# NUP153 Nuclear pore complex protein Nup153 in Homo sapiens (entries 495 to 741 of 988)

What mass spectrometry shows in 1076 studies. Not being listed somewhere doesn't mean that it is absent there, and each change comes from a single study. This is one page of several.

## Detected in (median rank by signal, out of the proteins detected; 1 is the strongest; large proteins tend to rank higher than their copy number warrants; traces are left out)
neutrophils	no. 1600 of 3200 (3 studies, 1400 to 3400)
AML cells	no. 2200 of 5800 (4 studies, 270 to 2600)
SUIT-2 cells	no. 1500 of 2500 (1 study)
organotypic epidermis	no. 2400 of 6700 (1 study)
iPSC-derived neurons	no. 2400 of 6800 (6 studies, 1500 to 4500)
iPSC-derived macrophages	no. 2100 of 5300 (1 study)
A375R cells	no. 2200 of 5600 (1 study)
lung endothelial cells	no. 2700 of 8500 (1 study)
H1944 cells	no. 1500 of 2700 (1 study)
PC-3 and PC-3M cells	no. 1500 of 2600 (1 study)
leukemic stem/progenitor cells	no. 2600 of 7800 (1 study)
induced neurons	no. 2500 of 6700 (4 studies, 1900 to 3000)
H1975 cells	no. 1700 of 3000 (1 study)
liver endothelial cells	no. 2800 of 8400 (1 study)
granulosa cells	no. 2200 of 5200 (2 studies, 2000 to 2300)
telencephalic organoids	no. 2300 of 5900 (1 study)
pancreatic islets	no. 2200 of 5200 (2 studies, 1700 to 2700)
olfactory neuroepithelial cells	no. 1700 of 2900 (1 study)
keratinocytes	no. 2000 of 4200 (4 studies, 1300 to 2800)
Ramos cells	no. 2300 of 5500 (4 studies, 1200 to 2800)
KGN cells	no. 2000 of 4100 (1 study)
bone marrow mesenchymal stromal cells	no. 2400 of 5800 (1 study)
HGEK-16 gingival keratinocytes	no. 1700 of 3100 (1 study)
iPSC-derived astrocytes	no. 2600 of 6800 (4 studies, 2100 to 2900)
ventricular zone	no. 1600 of 2600 (1 study)
Hs 766T cells	no. 1600 of 2700 (1 study)
HEK293T cells (Homo sapiens with Severe acute respiratory syndrome coronavirus 2)	no. 2300 of 5200 (1 study)
MKN cells	no. 1500 of 2200 (1 study)
HGEK-16 gingival keratinocytes (Homo sapiens with Aggregatibacter aphrophilus with Aggregatibacter actinomycetemcomitans)	no. 1800 of 3300 (1 study)
oral squamous cell carcinoma	no. 2100 of 4600 (1 study)
bronchoalveolar lavage fluid	no. 2100 of 4600 (1 study)
imBMEP-A cells	no. 1900 of 3500 (1 study)
KM12 cells	no. 2300 of 5500 (2 studies, 2100 to 2600)
liver	no. 2300 of 5300 (7 studies, 1000 to 4000)
hepatocytes	no. 2300 of 5200 (2 studies, 2000 to 2500)
MNT-1 cells	no. 2400 of 5800 (2 studies, 1800 to 3000)
intestinal epithelial cell monolayers	no. 2400 of 5500 (1 study)
tonsil	no. 2200 of 5000 (1 study)
stem cell-derived islets	no. 2200 of 4700 (1 study)
cerebral organoids	no. 2600 of 6500 (6 studies, 1600 to 3400)
hematopoietic stem cells	no. 1900 of 3500 (1 study)
endothelial colony forming cells	no. 2900 of 8300 (1 study)
cardiac endothelial cells	no. 2900 of 8400 (1 study)
HGEK-16 gingival keratinocytes (Homo sapiens with Aggregatibacter aphrophilus)	no. 1900 of 3300 (1 study)
A549-ACE2 cells (Homo sapiens with Severe acute respiratory syndrome-related coronavirus)	no. 2400 of 5700 (1 study)
mobilized peripheral blood CD34+ cells	no. 2900 of 8300 (1 study)
blood neutrophils	no. 2000 of 4000 (7 studies, 1600 to 2800)
colon cancer cells	no. 2500 of 6100 (1 study)
HPAF-II cells	no. 2000 of 3800 (2 studies, 1800 to 2200)
HGEK-16 gingival keratinocytes (Homo sapiens with Aggregatibacter actinomycetemcomitans)	no. 1900 of 3300 (1 study)
patient-derived tumoroids	no. 2700 of 6600 (1 study)
exocrine pancreas	no. 2500 of 5800 (2 studies, 2300 to 2700)
ovarian carcinoma	no. 2200 of 4400 (1 study)
skin fibroblasts	no. 2100 of 4300 (6 studies, 630 to 3000)
Capan-2 cells	no. 2300 of 4900 (1 study)
CFPAC-1 cells	no. 1600 of 2300 (1 study)
head and neck squamous cell carcinoma tumor	no. 3200 of 9200 (1 study)
iPSC-derived cortical neurons	no. 2500 of 5500 (2 studies, 1900 to 3100)
H4 neuroglioma cells	no. 2000 of 3500 (1 study)
cortical plate	no. 1700 of 2600 (1 study)
skin organoid epidermis	no. 2800 of 7100 (1 study)
motor cortex	no. 1900 of 3000 (1 study)
blood outgrowth endothelial cells	no. 3100 of 8300 (1 study)
epidermis of skin equivalent	no. 2000 of 3700 (1 study)
NT2-D1 cells	no. 2300 of 4800 (1 study)
nasal epithelium ALI culture	no. 2200 of 4300 (1 study)
CaOV3 cells	no. 2400 of 5000 (1 study)
skeletal muscle	no. 2400 of 5100 (1 study)
macrophages	no. 2100 of 3900 (1 study)
iPSC-derived microglia	no. 2800 of 6700 (2 studies, 1300 to 4400)
umbilical vein endothelial cells	no. 2600 of 5600 (4 studies, 1400 to 3000)
iPSC-derived podocytes	no. 2000 of 3400 (1 study)
metastatic pancreatic ductal adenocarcinoma tumor	no. 2900 of 7000 (1 study)
nasal epithelium ALI culture (Homo sapiens with Severe acute respiratory syndrome coronavirus 2)	no. 2300 of 4300 (1 study)
heart left ventricle	no. 2900 of 6800 (2 studies)
meibomian gland carcinoma cells	no. 2100 of 3800 (1 study)
glioblastoma primary cells	no. 2000 of 3200 (1 study)
colorectal tumor	no. 2700 of 6100 (3 studies, 420 to 3300)
honeycomb cyst airway	no. 2100 of 3500 (1 study)
neural stem cell spheroids	no. 1800 of 2600 (1 study)
kidney tubules	no. 2500 of 5000 (1 study)
RPE1 cells	no. 2400 of 4600 (3 studies, 1200 to 2700)
intestinal organoid monolayers (Homo sapiens with microbial community)	no. 2900 of 6300 (1 study)
kidney	no. 2700 of 5400 (2 studies, 2000 to 3300)
blastocyst	no. 2800 of 5800 (1 study)
colon	no. 2500 of 4600 (4 studies, 1400 to 3000)
KM12SM cells	no. 3000 of 6700 (1 study)
adipose-derived stem cells	no. 2000 of 3100 (1 study)
blood	no. 2100 of 3400 (1 study)
transplanted colon organoids	no. 2500 of 4700 (1 study)
breast	no. 3000 of 6600 (2 studies, 1000 to 5000)
differentiated neurons	no. 2100 of 3200 (1 study)
urinary bladder	no. 2500 of 4600 (1 study)
monocyte-derived macrophages	no. 2800 of 5800 (5 studies, 2100 to 3200)
iPSC-derived endothelial cells	no. 3100 of 6700 (1 study)
Tig120 fibroblasts	no. 2200 of 3500 (1 study)
endometrium	no. 2400 of 4000 (1 study)
pancreas	no. 3000 of 6300 (2 studies, 2400 to 3600)
nasal mucosa	no. 2400 of 4000 (1 study)
coronary artery smooth muscle cells	no. 2400 of 4000 (1 study)
microglia	no. 3300 of 7200 (1 study)
liver metastasis	no. 3200 of 7000 (1 study)
neuroepithelial stem cells	no. 2200 of 3200 (1 study)
myoblasts	no. 2300 of 3400 (1 study)
SQ20B cells	no. 2200 of 3200 (1 study)
SK-HEP-1 cells	no. 2400 of 3600 (1 study)
white matter	no. 3200 of 6900 (1 study)
adrenal gland	no. 3300 of 6900 (2 studies, 2800 to 3700)
colorectal adenoma	no. 2800 of 5200 (2 studies, 2500 to 3100)
low-density neutrophils	no. 2200 of 3200 (1 study)
mammary xenograft tumor (Homo sapiens with Mus musculus)	no. 3500 of 8100 (1 study)
prostate cancer organoids	no. 3300 of 7100 (1 study)
MUTZ-3 cells	no. 2600 of 4200 (1 study)
SCC61 cells	no. 2300 of 3300 (1 study)
mature monocyte-derived dendritic cells (Homo sapiens with human herpesvirus 1)	no. 2400 of 3800 (1 study)
bone marrow mesenchymal progenitor cells	no. 2300 of 3500 (1 study)
cardiac organoids	no. 3200 of 6600 (1 study)
anterior lens capsule	no. 2900 of 5500 (1 study)
dentate gyrus	no. 2800 of 4900 (1 study)
cholangiocytes	no. 3500 of 7500 (1 study)
bile duct	no. 2700 of 4600 (1 study)
teratoma	no. 2300 of 3400 (1 study)
HCC1937 cells	no. 2600 of 4100 (1 study)
intermediate monocytes	no. 2600 of 4100 (1 study)
iPSC-derived midbrain progenitor cells	no. 3300 of 6700 (1 study)
liver spheroids	no. 3100 of 5900 (1 study)
germinal vesicle oocytes	no. 3200 of 6000 (1 study)
choroid plexus organoids	no. 3200 of 6300 (1 study)
monocyte-derived mature dendritic cells (Homo sapiens with Human alphaherpesvirus 1)	no. 2600 of 3900 (1 study)
IMR-90 cells	no. 3700 of 7500 (1 study)
LGG275 astrocytoma cells	no. 3200 of 5300 (1 study)
KM12C cells	no. 3600 of 6800 (1 study)
HMy2.C1R cells	no. 3900 of 7700 (1 study)
proximal tubular epithelial cells	no. 3500 of 6400 (1 study)
VCaP cells	no. 3500 of 6300 (2 studies, 3500 to 3600)
exocrine pancreas parenchyma	no. 3500 of 5900 (1 study)
placenta barrier model	no. 3900 of 7200 (1 study)
sperm	no. 3800 of 6800 (2 studies, 2800 to 4800)
jejunal enteroids	no. 3800 of 6700 (1 study)
colon mucosa	no. 3100 of 4600 (2 studies, 3000 to 3300)
pancreatic stroma	no. 3400 of 5300 (1 study)
pelvis bone marrow	no. 3500 of 5500 (1 study)
right atrium	no. 3500 of 5200 (1 study)
hippocampal graft (Homo sapiens with Mus musculus)	no. 4300 of 7600 (1 study)
cultured adipocytes	no. 3800 of 6000 (1 study)
left atrium	no. 3700 of 5300 (1 study)
jejunal enterocytes	no. 4000 of 6200 (1 study)
iPSC-derived midbrain dopaminergic neurons	no. 4200 of 6800 (2 studies, 3600 to 4800)
colon goblet cells	no. 4500 of 6800 (1 study)
thoracic aorta	no. 4500 of 6800 (1 study)

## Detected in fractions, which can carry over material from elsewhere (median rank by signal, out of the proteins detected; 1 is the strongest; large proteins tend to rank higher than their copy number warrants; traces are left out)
fibroblasts, nucleus (Homo sapiens with Murine respirovirus)	no. 140 of 6600 (1 study)
fibroblasts, nucleus	no. 160 of 6600 (1 study)
RPE1 cells, chromatin	no. 220 of 4600 (1 study)
Huh7 cells, nucleus	no. 250 of 4200 (1 study)
HEK293 cells, chromatin	no. 280 of 4500 (1 study)
HL-60 cells, nucleus	no. 180 of 1300 (1 study)
KBM-7 cells, chromatin	no. 300 of 3200 (1 study)
PC-3 cells, membranes	no. 420 of 4600 (1 study)
foreskin fibroblasts, nucleus	no. 450 of 4500 (1 study)
coronary artery endothelial cells, nucleus	no. 240 of 1200 (1 study)
HEK293 cells, Sarkosyl-soluble fraction	no. 470 of 3300 (1 study)
K562 cells, NP-40-soluble fraction	no. 630 of 5400 (1 study)
HEK293 cells, nucleoplasm	no. 510 of 3400 (1 study)
HCT116 cells, nucleus	no. 450 of 2500 (2 studies, 340 to 550)
HEK293F cells, nucleus	no. 640 of 5100 (1 study)
naive pluripotent stem cells, chromatin	no. 720 of 5600 (1 study)
U2OS cells, chromatin	no. 670 of 4400 (2 studies, 640 to 700)
keratinocytes, integrin adhesion complexes	no. 390 of 1500 (1 study)
MDA-MB-231 cells, nucleus	no. 720 of 4600 (1 study)
HEK293T cells, SEC61b-positive ER membrane vesicles	no. 490 of 1700 (1 study)
RPMI 8226 cells, cell surface	no. 710 of 3400 (1 study)
RPE1 cells, DNA-protein cross-links	no. 640 of 2200 (1 study)
P493-6 cells, membranes	no. 720 of 2700 (1 study)
engineered vascular tissue, ECM-enriched extract (guanidine)	no. 1200 of 7800 (1 study)
U2OS cells, microtubule-enriched residue	no. 840 of 2800 (1 study)
AMO-1 cells, cell surface	no. 920 of 3300 (1 study)
glioblastoma cells, mitochondria-associated membranes	no. 1400 of 7500 (1 study)
iPSC-derived cardiac fibroblast matrix, decellularized extracellular matrix	no. 1300 of 5700 (1 study)
BLaER1 cells, chromatin	no. 1200 of 4800 (1 study)
fibroblasts, organelles	no. 1500 of 6700 (1 study)
lung cancer cell lines, culture medium	no. 1200 of 4100 (1 study)
HBEC34-KT cells, culture medium	no. 1300 of 5000 (1 study)
pancreatic cancer cell lines, culture medium	no. 1200 of 4100 (1 study)
IMR-90 cells, insoluble fraction	no. 1700 of 7300 (1 study)
fibroblasts, organelles (Homo sapiens with Murine respirovirus)	no. 1700 of 6700 (1 study)

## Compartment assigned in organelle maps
nucleus	NCI-H1975 cells, U2OS cells, HEK293 cells, SGBS preadipocytes, THP-1 cells
nucleus, including speckles	HCC827 cells, MCF7 cells, NCI-H322 cells, U251 cells

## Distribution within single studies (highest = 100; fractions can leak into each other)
bone cancer cell lines 100, autonomic ganglia cancer cell lines 91, haematopoietic and lymphoid cancer cell lines 87, urinary tract cancer cells 83, down to pleura cancer cell lines 38
RS4;11 cells cell surface 100, SEM cells cell surface 51, BEL-1 cells cell surface 47, EBV B lymphoblastoid cells cell surface 45, down to REH cells cell surface 22
UT-7 cells 100, NB4 cells 83, RS4;11 cells 71, MOLM-13 cells 67, down to THP-1 cells 28
RPMI-7951 cells 100, A375 cells 66, SH-4 cells 63, SK-MEL-1 cells 58, down to SK-MEL-3 cells 40
KYSE-270 cells 100, TT cells 40, COR-L24 cells 35, SU.86.86 cells 31
Hep3B cells 100, PH5CH hepatocytes 89, SNU-387 cells 68, HLE cells 67, down to PLC/PRF/5 cells 37
K562 cells 100, NCI-H1975 cells 88, NCI-H2030 cells 75, SK-MEL-147 cells 70, down to A431 cells 43
Panc 10.05 cells 100, SW1990 cells 80, PANC-1 cells 69, MIA PaCa-2 cells 58, down to AsPC-1 cells 39
Hep3B cells 100, PH5CH cells 88, PH5CH-LTm cells 86, PH5CM-LTb1 cells 76, down to PLC/PRF/5 cells 37
GIN8 cells 100, GIN31 cells 98, GIN28 cells 55, astrocytes 38
fractions of neural stem cells: nucleus 100, whole 65, cytosol 40
fractions of HEK293T cells: SEC61b-positive ER membrane vesicles 100, whole 30, microsomes 22

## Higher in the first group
thalidomide-degrader-resistant vs parental, in human A1847 ovarian cancer cells: 1.5x (n=4)
BT-549 triple-negative breast cancer cells vs non-tumorigenic MCF-10A cells, in human BT-549 breast cancer cells vs human MCF-10A breast epithelial cells: 2x (n=9)
primary colorectal carcinoma vs normal adjacent mucosa, in colon tissue of patients with metastatic colorectal cancer: 2.1x (n=4)
colorectal cancer tumor vs adjacent normal tissue, in colon tissue from colorectal cancer patients: 4x (n=45)
colorectal adenocarcinoma vs matched benign colonic mucosa, in colorectal adenocarcinoma tissue of colorectal cancer patients vs colonic mucosa of colorectal cancer patients: 1.7x (n=15)
auranofin vs untreated control, in human HCT116 colorectal carcinoma cells: 1.5x (n=3)
LYN knockout vs wild type, in secreted proteins in serum-free conditioned medium of human HS-5 bone marrow stromal cells: quantified only in LYN KO (n=3)
iPSC 201B7 vs parental dermal fibroblasts, in human induced pluripotent stem cells 201B7 vs human dermal fibroblasts HDF1388 in culture: 1.5x (n=3)
pro-fibrotic conditions (no bFGF, higher seeding density) vs control (bFGF), in decellularized extracellular matrix deposited by iPSC-derived cardiac fibroblasts: 2.1x (n=3)
hepatocellular carcinoma tumor vs adjacent non-tumor tissue, in liver tissue from patients with hepatocellular carcinoma: 2.7x (n=124)
large cell neuroendocrine carcinoma vs adenocarcinoma, in early-stage non-small cell lung cancer tumours: 1.4x (n=10)
MDA-MB-231 triple-negative breast cancer cells vs non-tumorigenic MCF-10A cells, in human MDA-MB-231 breast cancer cells vs human MCF-10A breast epithelial cells: 2x (n=9)
oxaliplatin vs untreated, both with OGT knockdown, in human SW620 colorectal cancer cells: 2x (n=3)

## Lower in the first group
osteogenic induction for 14 days vs growth medium (day 0), mock control cells, in human ASC/TERT1 adipose-derived mesenchymal stem cells carrying an empty vector: 1.8x (n=3)
osteogenic induction for 14 days vs growth medium (day 0), control shRNA cells, in human ASC/TERT1 adipose-derived mesenchymal stem cells carrying a control shRNA vector: 1.6x (n=3)
TWS119 (7 µmol/L) vs DMSO, in chronically stimulated human primary CD8+ T cells expanded in culture: 2.7x (n=3)
day 43 vs day 0 of differentiation, in human cerebral organoids derived from stem cells: 1.7x (n=4)
day 70 vs day 0 of differentiation, in human cerebral organoids derived from stem cells: 2x (n=4)
day 120 vs day 0 of differentiation, in human cerebral organoids derived from stem cells: 2.4x (n=4)
cortical organoids (IDMA medium) vs undifferentiated iPSCs, in 10-week cortical organoids differentiated from human induced pluripotent stem cells vs human induced pluripotent stem cells (UCLiOO017-A-1 line): 3.6x (n=3)
cortical organoids (BrainPhys medium) vs undifferentiated iPSCs, in 10-week cortical organoids differentiated from human induced pluripotent stem cells vs human induced pluripotent stem cells (UCLiOO017-A-1 line): 16x (n=3)
conversion into adipocyte-like cells vs non-converted fibroblasts, in normal human dermal fibroblasts cultured in vitro: 11x (n=6)
menadione vs untreated, in human DU145 prostate cancer cells: 1.5x (n=4)
day 12 of hepatogenic differentiation vs day 0 undifferentiated, in human induced pluripotent stem cells undergoing hepatogenic differentiation: 2.6x (n=4)
day 12 of HC3X differentiation vs day 0 undifferentiated, in human induced pluripotent stem cells undergoing hepatogenic differentiation: 3.3x (n=4)
day 20 of HC3X differentiation vs day 0 undifferentiated, in human induced pluripotent stem cells undergoing hepatogenic differentiation: 3x (n=4)
miR-940 overexpression vs control pre-miR transfection, in human HT-1080 fibrosarcoma cells: 8.8x (n=4)
ionizing radiation-induced senescence vs proliferating cells, in human hTERT RPE-1 retinal pigment epithelial cells: 2.1x (n=4)
Zika virus infection vs mock, in empty-vector control cells, in human Huh7.5 hepatoma cells transduced with lentivirus: 2.8x (n=4)
dengue virus 2 infection vs mock, in empty-vector control cells, in human Huh7.5 hepatoma cells transduced with lentivirus: 1.7x (n=5)
induced hepatocytes vs iPSCs, both control, in induced hepatocytes differentiated from human iPSCs in culture vs human induced pluripotent stem cells: 2.2x (n=5)
Ngn2-induced neurons (18 days) vs hiPSCs, in human hiPSC-derived Ngn2-induced neurons vs human hiPSCs: 3.5x (n=2)
day 1 vs day 0 of neuronal differentiation, in H9 human embryonic stem cells differentiating into induced neurons by NGN2 induction: 2.3x (n=2)
day 2 vs day 0 of neuronal differentiation, in H9 human embryonic stem cells differentiating into induced neurons by NGN2 induction: 3.1x (n=2)
day 4 vs day 0 of neuronal differentiation, in H9 human embryonic stem cells differentiating into induced neurons by NGN2 induction: 3.7x (n=2)
day 6 vs day 0 of neuronal differentiation, in H9 human embryonic stem cells differentiating into induced neurons by NGN2 induction: 3.2x (n=2); this study has 3 more such comparisons
9 days of differentiation vs undifferentiated iPSCs, in human iPSC-derived NGN2-induced glial-free excitatory neurons (igNeurons) differentiated from iPSCs: 2.9x (n=3)
day 40 neurons vs undifferentiated iPSCs, in human iPSC-derived NGN2-induced glial-free excitatory neurons (igNeurons) differentiated from iPSCs: 4.5x (n=3)
day 7 of neuronal induction vs undifferentiated iPSCs, in human iPSC-derived cells carrying doxycycline-inducible NGN2, cultured feeder-free: 3.2x (n=3)
day 14 of neuronal induction vs undifferentiated iPSCs, in human iPSC-derived cells carrying doxycycline-inducible NGN2, cultured feeder-free: 4.3x (n=3)
day 60 vs day 5 of maturation, wild type, in human iPSC-derived cardiomyocytes: 1.9x (n=3)
iPSC-derived endothelial cells (day 21) vs undifferentiated iPSCs, in human iPSC-derived endothelial cells vs human induced pluripotent stem cells: 2.4x (n=3)
day 17 of differentiation vs day 0, in human induced pluripotent stem cells differentiated into keratinocytes in culture: 1.7x (n=5)
day 7 of neuronal differentiation vs undifferentiated iPSCs, in human KOLF2.1J iPSCs differentiated into neurons in culture: 1.5x (n=5)
day 10 of neuronal differentiation vs undifferentiated iPSCs, in human KOLF2.1J iPSCs differentiated into neurons in culture: 2.6x (n=5)
day 14 of neuronal differentiation vs undifferentiated iPSCs, in human KOLF2.1J iPSCs differentiated into neurons in culture: 3.2x (n=5)
day 21 of neuronal differentiation vs undifferentiated iPSCs, in human KOLF2.1J iPSCs differentiated into neurons in culture: 3.7x (n=5)
day 28 of neuronal differentiation vs undifferentiated iPSCs, in human KOLF2.1J iPSCs differentiated into neurons in culture: 4.6x (n=5)